pgk1 Phosphoglycerate kinase in Schizosaccharomyces pombe

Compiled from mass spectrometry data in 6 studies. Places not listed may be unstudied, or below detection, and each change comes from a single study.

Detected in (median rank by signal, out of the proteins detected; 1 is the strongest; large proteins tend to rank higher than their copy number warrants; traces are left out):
  cultured cells | #2 of 1800 (4 studies, 2 to 5)

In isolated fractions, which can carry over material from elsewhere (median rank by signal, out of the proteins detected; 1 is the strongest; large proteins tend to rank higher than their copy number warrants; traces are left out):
  cultured cells, culture medium | #4 of 2800 (1 study)

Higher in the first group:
  Schizosaccharomyces pombe whole-cell lysates | phosphate-free medium for 8 h vs before starvation | 1.5x
  Schizosaccharomyces pombe whole-cell lysates | phosphate-free medium for 12 h vs before starvation | 1.6x
  Schizosaccharomyces pombe whole-cell lysates | phosphate-free medium for 24 h vs before starvation | 1.5x

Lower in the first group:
  culture medium of Schizosaccharomyces pombe cells grown in defined synthetic medium for 12 h | phosphate starvation for 12 h vs phosphate-replete medium | 2.9x (n=3)